## Glycine max Malate dehydrogenase (LOC100814078)

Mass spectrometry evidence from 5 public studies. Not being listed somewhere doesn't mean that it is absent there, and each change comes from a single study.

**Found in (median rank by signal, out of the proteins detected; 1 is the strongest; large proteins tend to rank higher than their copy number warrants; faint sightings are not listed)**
• radicle: #370 of 3100 (1 study)
• root: #800 of 5500 (1 study)
• leaf: #430 of 1400 (2 studies, 280 to 570)
• miso (microbial community with Glycine max): #540 of 1200 (1 study)
• tofu: #580 of 1300 (1 study)
• leaf (Glycine max with Tetranychus urticae): #480 of 840 (1 study)